**tatn-1 – Tyrosine aminotransferase in Caenorhabditis elegans**

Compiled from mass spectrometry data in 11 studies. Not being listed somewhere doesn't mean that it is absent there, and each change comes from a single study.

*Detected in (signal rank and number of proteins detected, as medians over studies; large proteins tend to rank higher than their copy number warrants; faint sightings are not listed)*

• whole body	rank 2200 of 5200 (3 studies, 2000 to 2300)
• whole animal	rank 2600 of 5000 (3 studies, 2100 to 3800)
• whole organism	rank 3200 of 5200 (2 studies, 3100 to 3200)
• L4 larva	rank 4000 of 6000 (1 study)

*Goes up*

• young adult Caenorhabditis elegans worms | vhl-1(ok161) mutant vs wild type | 2.6x (n=3)

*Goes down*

• whole L1 larvae of Caenorhabditis elegans (wild type N2) | UV-B (60 mJ/cm2, 6 h) vs mock treatment | 5.2x (n=5)
• whole L1 larvae of Caenorhabditis elegans lin-52(n771) mutants | UV-B (60 mJ/cm2, 6 h) vs mock treatment | 5.4x (n=5)
• whole adult Caenorhabditis elegans worms fed E. coli HT115 | ncl-1 RNAi vs control RNAi at adult day 2 | 1.6x (n=5)
• whole adult Caenorhabditis elegans worms fed E. coli HT115 | adult day 12 vs adult day 2, both control RNAi | 2.6x (n=5)
• 1-day-old adult Caenorhabditis elegans sek-1 mutant worms | cisplatin (300 ug/ml, 6 h) vs untreated, in sek-1 mutants | 2.3x (n=4)